## rab8a (small monomeric GTPase), Danio rerio

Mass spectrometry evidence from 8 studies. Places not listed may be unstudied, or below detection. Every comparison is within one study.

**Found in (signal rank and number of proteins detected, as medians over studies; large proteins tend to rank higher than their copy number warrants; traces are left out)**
- liver — #1500 of 5200 (1 study)
- embryo — #1500 of 3800 (1 study)
- endothelial cells — #1100 of 2000 (1 study)
- PAC2 cells — #2100 of 6400 (1 study)
- eye — #1400 of 2700 (1 study)
- sperm — #2000 of 4700 (1 study)
- larval trunk — #2900 of 5700 (1 study)
- atrium — #3700 of 5300 (1 study)